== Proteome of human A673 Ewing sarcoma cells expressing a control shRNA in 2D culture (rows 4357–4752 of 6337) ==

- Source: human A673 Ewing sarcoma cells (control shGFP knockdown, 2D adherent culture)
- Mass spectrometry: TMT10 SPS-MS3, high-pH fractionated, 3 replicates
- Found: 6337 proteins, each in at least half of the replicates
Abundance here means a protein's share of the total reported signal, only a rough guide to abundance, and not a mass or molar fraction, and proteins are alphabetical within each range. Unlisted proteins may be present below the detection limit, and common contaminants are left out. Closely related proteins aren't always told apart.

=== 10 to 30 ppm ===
- Acetoacetyl-CoA synthetase (AACS)
- AP2-associated protein kinase 1 (AAK1)
- Tyrosine-protein kinase ABL1 (ABL1)
- Isobutyryl-CoA dehydrogenase, mitochondrial (ACAD8)
- Acyl-CoA-binding domain-containing protein 6 (ACBD6)
- Actin-related protein 6 (ACTR6)
- Adenylate cyclase type 3 (ADCY3)
- Actin filament-associated protein 1 (AFAP1)
- N(4)-(beta-N-acetylglucosaminyl)-L-asparaginase (AGA)
- Adenylate kinase isoenzyme 5 (AK5)
- A-kinase anchor protein 8 (AKAP8)
- UDP-N-acetylglucosamine transferase subunit ALG13 (ALG13)
- Nucleic acid dioxygenase ALKBH1 (ALKBH1)
- RNA demethylase ALKBH5 (ALKBH5)
- N-acetylglucosamine-6-phosphate deacetylase (AMDHD2)
- Ankyrin repeat domain-containing protein 36C (ANKRD36C)
- AP-1 complex subunit sigma-2 (AP1S2)
- Serine/threonine-protein kinase A-Raf (ARAF)
- Cotranscriptional regulator ARB2A (ARB2A)
- Arfaptin-2 (ARFIP2)
- Rho guanine nucleotide exchange factor 19 (ARHGEF19)
- Rho guanine nucleotide exchange factor 40 (ARHGEF40)
- AT-rich interactive domain-containing protein 4A (ARID4A)
- ARL14 effector protein (ARL14EP)
- Asparagine synthetase domain-containing protein 1 (ASNSD1)
- ATPase family AAA domain-containing protein 5 (ATAD5)
- Arginyl-tRNA--protein transferase 1 (ATE1)
- Sodium/potassium-transporting ATPase subunit alpha-3 (ATP1A3)
- Sodium/potassium-transporting ATPase subunit beta-1 (ATP1B1)
- V-type proton ATPase subunit G 1 (ATP6V1G1)
- Ataxin-3 (ATXN3)
- BAG family molecular chaperone regulator 3 (BAG3)
- Bcl-2 homologous antagonist/killer (BAK1)
- RecQ-like DNA helicase BLM (BLM)
- Serine/threonine-protein kinase B-raf (BRAF)
- Bromodomain-containing protein 1 (BRD1)
- BTB/POZ domain-containing protein 7 (BTBD7)
- Butyrophilin subfamily 2 member A2 (BTN2A2)
- Nuclear nucleic acid-binding protein C1D (C1D)
- Uncharacterized protein C3orf38 (C3orf38)
- Bombesin receptor-activated protein C6orf89 (C6orf89)
- Splicing factor C9orf78 (C9orf78)
- Cell adhesion molecule 2 (CADM2)
- Cyclin-K (CCNK)
- Cyclin-L2 (CCNL2)
- Endosialin (CD248)
- CD2-associated protein (CD2AP)
- CD2 antigen cytoplasmic tail-binding protein 2 (CD2BP2)
- Cyclin-dependent kinase 7 (CDK7)
- CDKN2AIP N-terminal-like protein (CDKN2AIPNL)
- Chromodomain-helicase-DNA-binding protein 7 (CHD7)
- Charged multivesicular body protein 2a (CHMP2A)
- Chromatin accessibility complex protein 1 (CHRAC1)
- Chromosome transmission fidelity protein 8 homolog (CHTF8)
- Chromatin target of PRMT1 protein (CHTOP)
- Cytosolic iron-sulfur assembly component 2A (CIAO2A)
- CCR4-NOT transcription complex subunit 8 (CNOT8)
- Protein canopy homolog 3 (CNPY3)
- Carnitine O-palmitoyltransferase 1, liver isoform (CPT1A)
- Protein cereblon (CRBN)
- Cyclic AMP-responsive element-binding protein 1 (CREB1)
- RNA polymerase II subunit A C-terminal domain phosphatase (CTDP1)
- Cytoplasmic tRNA 2-thiolation protein 1 (CTU1)
- Cytochrome b-245 light chain (CYBA)
- Cytochrome P450 2U1 (CYP2U1)
- D-2-hydroxyglutarate dehydrogenase, mitochondrial (D2HGDH)
- Serine/threonine-protein kinase DCLK1 (DCLK1)
- Putative DENN domain-containing protein 10 B (DENND10P1)
- Desumoylating isopeptidase 1 (DESI1)
- DNA fragmentation factor subunit alpha (DFFA)
- GTP-binding protein Di-Ras1 (DIRAS1)
- Dynein axonemal heavy chain 6 (DNAH6)
- DnaJ homolog subfamily B member 12 (DNAJB12)
- Dynamin-binding protein (DNMBP)
- Deoxyhypusine hydroxylase (DOHH)
- 2-(3-amino-3-carboxypropyl)histidine synthase subunit 2 (DPH2)
- Dolichol-phosphate mannosyltransferase subunit 3 (DPM3)
- Dr1-associated corepressor (DRAP1)
- Kinetochore-associated protein DSN1 homolog (DSN1)
- Denticleless protein homolog (DTL)
- tRNA-dihydrouridine(20) synthase [NAD(P)+]-like (DUS2)
- Dual specificity protein phosphatase 3 (DUSP3)
- Segment polarity protein dishevelled homolog DVL-2 (DVL2)
- Dynein light chain Tctex-type 3 (DYNLT3)
- Enhancer of mRNA-decapping protein 3 (EDC3)
- Egl nine homolog 1 (EGLN1)
- Eukaryotic translation initiation factor 2D (EIF2D)
- Band 4.1-like protein 5 (EPB41L5)
- EPM2A-interacting protein 1 (EPM2AIP1)
- Epidermal growth factor receptor substrate 15 (EPS15)
- Exosome complex component MTR3 (EXOSC6)
- Constitutive coactivator of PPAR-gamma-like protein 2 (FAM120C)
- Protein FAM83D (FAM83D)
- FERM, ARHGEF and pleckstrin domain-containing protein 2 (FARP2)
- Tumor necrosis factor receptor superfamily member 6 (FAS)
- F-box/WD repeat-containing protein 11 (FBXW11)
- F-box/WD repeat-containing protein 9 (FBXW9)
- Tyrosine-protein kinase Fes/Fps (FES)
- Peptidyl-prolyl cis-trans isomerase FKBP2 (FKBP2)
- Forkhead box protein K1 (FOXK1)
- Folylpolyglutamate synthase, mitochondrial (FPGS)
- Frataxin, mitochondrial (FXN)
- Polypeptide N-acetylgalactosaminyltransferase 13 (GALNT13)
- Gigaxonin (GAN)
- Glutamine amidotransferase-like class 1 domain-containing protein 1 (GATD1)
- Guanylate-binding protein 2 (GBP2)
- Gem-associated protein 2 (GEMIN2)
- GDNF family receptor alpha-2 (GFRA2)
- Glucose-induced degradation protein 4 homolog (GID4)
- GPN-loop GTPase 2 (GPN2)
- Protein GPR107 (GPR107)
- Protein Aster-A (GRAMD1A)
- Glutamate receptor ionotropic, NMDA 2B (GRIN2B)
- General transcription factor IIH subunit 2 (GTF2H2)
- Histone H1.0 (H1-0)
- Hydroxyacylglutathione hydrolase, mitochondrial (HAGH)
- Homocysteine-responsive endoplasmic reticulum-resident ubiquitin-like domain member 1 protein (HERPUD1)
- Protein HIRA (HIRA)
- High mobility group nucleosome-binding domain-containing protein 4 (HMGN4)
- Immunoglobulin-binding protein 1 (IGBP1)
- Insulin-like growth factor-binding protein 2 (IGFBP2)
- U3 small nucleolar ribonucleoprotein protein IMP3 (IMP3)
- Inositol polyphosphate-4-phosphatase type I A (INPP4A)
- Integrator complex subunit 5 (INTS5)
- Integrator complex subunit 8 (INTS8)
- IQ calmodulin-binding motif-containing protein 1 (IQCB1)
- Immunity-related GTPase family Q protein (IRGQ)
- Pre-mRNA-splicing factor ISY1 homolog (ISY1)
- Integrin alpha-4 (ITGA4)
- Isovaleryl-CoA dehydrogenase, mitochondrial (IVD)
- Probable JmjC domain-containing histone demethylation protein 2C (JMJD1C)
- Junctophilin-1 (JPH1)
- Junctophilin-3 (JPH3)
- Junction plakoglobin (JUP)
- Cysteine-rich protein 2-binding protein (KAT14)
- Katanin p60 ATPase-containing subunit A1 (KATNA1)
- BTB/POZ domain-containing adapter for CUL3-mediated RhoA degradation protein 3 (KCTD10)
- BTB/POZ domain-containing protein KCTD12 (KCTD12)
- Lysine-specific demethylase 5A (KDM5A)
- Lysine-specific demethylase 6A (KDM6A)
- Kelch-like ECH-associated protein 1 (KEAP1)
- Dyslexia-associated protein KIAA0319-like protein (KIAA0319L)
- Sickle tail protein homolog (KIAA1217)
- Kinesin-like protein KIF21A (KIF21A)
- Kinesin-like protein KIF3B (KIF3B)
- Small kinetochore-associated protein (KNSTRN)
- GTPase KRas (KRAS)
- Protein KRI1 homolog (KRI1)
- Kinase suppressor of Ras 1 (KSR1)
- Trans-3-hydroxy-L-proline dehydratase (L3HYPDH)
- Legumain (LGMN)
- DNA ligase 3 (LIG3)
- Leucine-rich repeat and immunoglobulin-like domain-containing nogo receptor-interacting protein 1 (LINGO1)
- Protein LLP homolog (LLPH)
- Serine/threonine-protein kinase LMTK2 (LMTK2)
- Lon protease homolog 2, peroxisomal (LONP2)
- Phosphatidate phosphatase LPIN1 (LPIN1)
- E3 ubiquitin-protein ligase LRSAM1 (LRSAM1)
- Protein LSM14 homolog B (LSM14B)
- ADP-ribose glycohydrolase MACROD1 (MACROD1)
- E3 ubiquitin-protein transferase MAEA (MAEA)
- Repressor of RNA polymerase III transcription MAF1 homolog (MAF1)
- Dual specificity mitogen-activated protein kinase kinase 5 (MAP2K5)
- Dual specificity mitogen-activated protein kinase kinase 7 (MAP2K7)
- Mitogen-activated protein kinase kinase kinase kinase 3 (MAP4K3)
- MAP7 domain-containing protein 1 (MAP7D1)
- MAP kinase-activated protein kinase 2 (MAPKAPK2)
- Methionine--tRNA ligase, mitochondrial (MARS2)
- MAU2 chromatid cohesion factor homolog (MAU2)
- Mediator of RNA polymerase II transcription subunit 12-like protein (MED12L)
- RNA-binding protein MEX3A (MEX3A)
- Microfibril-associated glycoprotein 4 (MFAP4)
- Major facilitator superfamily domain-containing protein 10 (MFSD10)
- Alpha-1,3-mannosyl-glycoprotein 2-beta-N-acetylglucosaminyltransferase (MGAT1)
- E3 ubiquitin-protein ligase MIB1 (MIB1)
- Calcium uptake protein 1, mitochondrial (MICU1)
- Mitochondrial dynamics protein MIEF1 (MIEF1)
- Multiple inositol polyphosphate phosphatase 1 (MINPP1)
- ER membrane protein complex subunit 5 (MMGT1)
- Protein MMS22-like (MMS22L)
- M-phase phosphoprotein 6 (MPHOSPH6)
- Large ribosomal subunit protein uL10m (MRPL10)
- Large ribosomal subunit protein uL14m (MRPL14)
- Large ribosomal subunit protein bL17m (MRPL17)
- Large ribosomal subunit protein mL43 (MRPL43)
- Small ribosomal subunit protein bS18m (MRPS18C)
- Mitochondrial ribosome-associated GTPase 2 (MTG2)
- Methylenetetrahydrofolate reductase (NADPH) (MTHFR)
- Myeloid-associated differentiation marker (MYADM)
- Myosin-14 (MYH14)
- Unconventional myosin-Ie (MYO1E)
- Unconventional myosin-VI (MYO6)
- H/ACA ribonucleoprotein complex non-core subunit NAF1 (NAF1)
- N-acylneuraminate-9-phosphatase (NANP)
- SH2/SH3 adapter protein NCK1 (NCK1)
- Neuronal calcium sensor 1 (NCS1)
- Protein NDNF (NDNF)
- NADH dehydrogenase [ubiquinone] 1 alpha subcomplex assembly factor 4 (NDUFAF4)
- NADH dehydrogenase [ubiquinone] 1 beta subcomplex subunit 4 (NDUFB4)
- NADH dehydrogenase [ubiquinone] 1 beta subcomplex subunit 7 (NDUFB7)
- Neurofibromin (NF1)
- Nuclear factor NF-kappa-B p105 subunit (NFKB1)
- NFU1 iron-sulfur cluster scaffold homolog, mitochondrial (NFU1)
- Deaminated glutathione amidase (NIT1)
- Protein NLRC5 (NLRC5)
- N-myc-interactor (NMI)
- Nocturnin (NOCT)
- Mineralocorticoid receptor (NR3C2)
- Non-structural maintenance of chromosomes element 4 homolog A (NSMCE4A)
- Protein N-terminal asparagine amidohydrolase (NTAN1)
- Protein N-terminal glutamine amidohydrolase (NTAQ1)
- Cytosolic Fe-S cluster assembly factor NUBP1 (NUBP1)
- Cytosolic Fe-S cluster assembly factor NUBP2 (NUBP2)
- NAD-capped RNA hydrolase NUDT12 (NUDT12)
- Nucleotide triphosphate diphosphatase NUDT15 (NUDT15)
- Tudor-interacting repair regulator protein (NUDT16L1)
- Olfactory receptor 1L6 (OR1L6)
- Oxysterol-binding protein-related protein 1 (OSBPL1A)
- OTU domain-containing protein 4 (OTUD4)
- Oxidoreductase NAD-binding domain-containing protein 1 (OXNAD1)
- Protein kinase C and casein kinase substrate in neurons protein 3 (PACSIN3)
- Protein-arginine deiminase type-2 (PADI2)
- Polyadenylate-binding protein-interacting protein 2 (PAIP2)
- Mitochondrial import inner membrane translocase subunit TIM16 (PAM16)
- Protein mono-ADP-ribosyltransferase PARP16 (PARP16)
- Alpha-parvin (PARVA)
- Peptide deformylase, mitochondrial (PDF)
- PDZ domain-containing protein 8 (PDZD8)
- Histone lysine demethylase PHF8 (PHF8)
- Phosphatidylinositol 4-kinase beta (PI4KB)
- Phosphatidylinositol 4,5-bisphosphate 3-kinase catalytic subunit alpha isoform (PIK3CA)
- 1-phosphatidylinositol 3-phosphate 5-kinase (PIKFYVE)
- Pleckstrin homology domain-containing family A member 2 (PLEKHA2)
- Pleckstrin homology domain-containing family H member 2 (PLEKHH2)
- GDP-fucose protein O-fucosyltransferase 2 (POFUT2)
- DNA polymerase subunit gamma-1 (POLG)
- DNA polymerase subunit gamma-2 (POLG2)
- DNA-directed RNA polymerase I subunit RPA34 (POLR1G)
- DNA-directed RNA polymerase II subunit RPB11-a (POLR2J)
- Protein O-linked-mannose beta-1,2-N-acetylglucosaminyltransferase 1 (POMGNT1)
- Peptidyl-prolyl cis-trans isomerase E (PPIE)
- PRELI domain-containing protein 1, mitochondrial (PRELID1)
- 5'-AMP-activated protein kinase subunit beta-1 (PRKAB1)
- cAMP-dependent protein kinase catalytic subunit beta (PRKACB)
- Serine/threonine-protein kinase D2 (PRKD2)
- Proline-rich protein 11 (PRR11)
- Presenilin-1 (PSEN1)
- PSME3-interacting protein (PSME3IP1)
- tRNA pseudouridine(38/39) synthase (PUS3)
- Partner of Y14 and mago (PYM1)
- Glutamine and serine-rich protein 1 (QSER1)
- Ras-related protein Rab-28 (RAB28)
- Ras-related protein Rab-30 (RAB30)
- Ras-related protein Rab-6C (RAB6C)
- Rab5 GDP/GTP exchange factor (RABGEF1)
- DNA repair protein RAD51 homolog 1 (RAD51)
- Cell cycle checkpoint control protein RAD9A (RAD9A)
- Ral GTPase-activating protein subunit alpha-1 (RALGAPA1)
- Ras-related protein Rap-2c (RAP2C)
- RNA-binding protein 45 (RBM45)
- Receptor expression-enhancing protein 3 (REEP3)
- Reticulophagy regulator 3 (RETREG3)
- RNA exonuclease 4 (REXO4)
- Man(5)GlcNAc(2)-PP-dolichol translocation protein RFT1 (RFT1)
- Zinc finger protein Rlf (RLF)
- E3 ubiquitin ligase RNF121 (RNF121)
- E3 ubiquitin-protein ligase RNF149 (RNF149)
- E3 ubiquitin-protein ligase RNF167 (RNF167)
- Ribulose-phosphate 3-epimerase (RPE)
- Ribonuclease P protein subunit p25 (RPP25)
- Ribonuclease P protein subunit p38 (RPP38)
- Retrotransposon Gag-like protein 8C (RTL8C)
- Reticulon-4 receptor-like 2 (RTN4RL2)
- Retinoic acid receptor RXR-alpha (RXRA)
- Sec1 family domain-containing protein 2 (SCFD2)
- Sodium channel protein type 8 subunit alpha (SCN8A)
- Protein SCO1 homolog, mitochondrial (SCO1)
- Vesicle-trafficking protein SEC22a (SEC22A)
- Selenoprotein N (SELENON)
- Thioredoxin reductase-like selenoprotein T (SELENOT)
- Septin-14 (SEPTIN14)
- Vesicle transport protein SFT2C (SFT2D3)
- SH3 domain-binding glutamic acid-rich-like protein 2 (SH3BGRL2)
- Endophilin-B1 (SH3GLB1)
- NAD-dependent protein deacetylase sirtuin-1 (SIRT1)
- Spindle and kinetochore-associated protein 2 (SKA2)
- SLAIN motif-containing protein 1 (SLAIN1)
- Solute carrier family 12 member 6 (SLC12A6)
- Excitatory amino acid transporter 1 (SLC1A3)
- Mitochondrial ornithine transporter 1 (SLC25A15)
- Mitochondrial 2-oxodicarboxylate carrier (SLC25A21)
- Mitochondrial nicotinamide adenine dinucleotide transporter SLC25A51 (SLC25A51)
- Equilibrative nucleoside transporter 2 (SLC29A2)
- Zinc transporter 6 (SLC30A6)
- Solute carrier family 38 member 10 (SLC38A10)
- Zinc transporter ZIP6 (SLC39A6)
- Sodium/hydrogen exchanger 6 (SLC9A6)
- SLIT and NTRK-like protein 5 (SLITRK5)
- SWI/SNF-related matrix-associated actin-dependent regulator of chromatin subfamily A-like protein 1 (SMARCAL1)
- Synaptosomal-associated protein 29 (SNAP29)
- Synphilin-1 (SNCAIP)
- Smad nuclear-interacting protein 1 (SNIP1)
- Sorting nexin-12 (SNX12)
- Kinetochore protein Spc25 (SPC25)
- Mitochondrial inner membrane m-AAA protease component paraplegin (SPG7)
- Protein SREK1IP1 (SREK1IP1)
- Serine racemase (SRR)
- Serine/arginine-rich splicing factor 8 (SRSF8)
- StAR-related lipid transfer protein 7, mitochondrial (STARD7)
- Signal transducer and activator of transcription 5B (STAT5B)
- Serine/threonine-protein kinase 11-interacting protein (STK11IP)
- Serine/threonine-protein kinase 3 (STK3)
- Serine/threonine-protein kinase 38 (STK38)
- Syntaxin-binding protein 4 (STXBP4)
- Small vasohibin-binding protein (SVBP)
- Supervillin (SVIL)
- Synergin gamma (SYNRG)
- SUZ RNA-binding domain-containing (SZRD1)
- Transport and Golgi organization protein 6 homolog (TANGO6)
- Serine/threonine-protein kinase TAO2 (TAOK2)
- Tapasin (TAPBP)
- Tax1-binding protein 3 (TAX1BP3)
- Telomeric repeat-binding factor 2 (TERF2)
- Voltage-gated chloride channel TMC4 (TMC4)
- Transmembrane and coiled-coil domains protein 1 (TMCC1)
- Transmembrane protein 11, mitochondrial (TMEM11)
- Transmembrane protein 115 (TMEM115)
- Protein kish-B (TMEM167B)
- TATA element modulatory factor (TMF1)
- Tumor necrosis factor receptor superfamily member 10A (TNFRSF10A)
- TOM1-like protein 1 (TOM1L1)
- TOX high mobility group box family member 4 (TOX4)
- Tripartite motif-containing protein 26 (TRIM26)
- Thyroid receptor-interacting protein 11 (TRIP11)
- tRNA dimethylallyltransferase (TRIT1)
- Mitochondrial tRNA-specific 2-thiouridylase 1 (TRMU)
- Transient receptor potential cation channel subfamily M member 7 (TRPM7)
- Hamartin (TSC1)
- Tetraspanin-14 (TSPAN14)
- Tetratricopeptide repeat protein 21B (TTC21B)
- Tubulin alpha chain-like 3 (TUBAL3)
- Golgi apparatus membrane protein TVP23 homolog C (TVP23C)
- Thioredoxin reductase 2, mitochondrial (TXNRD2)
- Ubiquitin-associated protein 2 (UBAP2)
- Ubiquitin-conjugating enzyme E2 D1 (UBE2D1)
- Ubiquitin-conjugating enzyme E2 E3 (UBE2E3)
- Ubiquitin-conjugating enzyme E2 G1 (UBE2G1)
- Ubiquitin-conjugating enzyme E2 H (UBE2H)
- Ubiquitin-conjugating enzyme E2 R2 (UBE2R2)
- Upstream-binding protein 1 (UBP1)
- Ubiquilin-2 (UBQLN2)
- 2-hydroxyacylsphingosine 1-beta-galactosyltransferase (UGT8)
- Vacuolar ATPase assembly protein VMA12 (VMA12)
- Visinin-like protein 1 (VSNL1)
- Actin-binding protein WASF1 (WASF1)
- WD repeat and coiled-coil-containing protein (WDCP)
- WD repeat-containing protein 19 (WDR19)
- WD repeat domain phosphoinositide-interacting protein 4 (WDR45)
- WD repeat domain phosphoinositide-interacting protein 3 (WDR45B)
- Integrator complex assembly factor WDR73 (WDR73)
- WW domain-containing oxidoreductase (WWOX)
- Xin actin-binding repeat-containing protein 2 (XIRP2)
- Protein YIPF6 (YIPF6)
- Protein yippee-like 5 (YPEL5)
- Zonadhesin (ZAN)
- Zinc finger CCCH domain-containing protein 3 (ZC3H3)
- Zinc finger CCHC domain-containing protein 10 (ZCCHC10)
- E3 ubiquitin-protein ligase ZFP91 (ZFP91)
- Zinc finger protein 132 (ZNF132)
- Zinc finger protein 292 (ZNF292)
- U2 small nuclear ribonucleoprotein auxiliary factor 35 kDa subunit-related protein 2 (ZRSR2)
- Protein zyg-11 homolog B (ZYG11B)

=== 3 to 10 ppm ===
- Active breakpoint cluster region-related protein (ABR)
- Activin receptor type-2A (ACVR2A)
- AF4/FMR2 family member 4 (AFF4)
- B-cell lymphoma/leukemia 11B (BCL11B)
- Chromobox protein homolog 2 (CBX2)
- Serine/threonine-protein kinase MRCK alpha (CDC42BPA)
- Clusterin-like protein 1 (CLUL1)
- 3-beta-hydroxysteroid-Delta(8),Delta(7)-isomerase (EBP)
- Coagulation factor XIII A chain (F13A1)
- Folliculin (FLCN)
- Isoamyl acetate-hydrolyzing esterase 1 homolog (IAH1)
- Tyrosine-protein kinase Mer (MERTK)
- Small ribosomal subunit protein uS12m (MRPS12)
- Methionine synthase reductase (MTRR)
- Nuclear factor of activated T-cells 5 (NFAT5)
- Pantothenate kinase 2, mitochondrial (PANK2)
- Serine/threonine-protein phosphatase 2A 55 kDa regulatory subunit B delta isoform (PPP2R2D)
- Protein tyrosine phosphatase type IVA 2 (PTP4A2)
- Rab11 family-interacting protein 1 (RAB11FIP1)
- Riboflavin kinase (RFK)
- Ribonucleoside-diphosphate reductase subunit M2 B (RRM2B)
- Small EDRK-rich factor 2 (SERF2)
- Solute carrier family 12 member 9 (SLC12A9)
- Proto-oncogene tyrosine-protein kinase Src (SRC)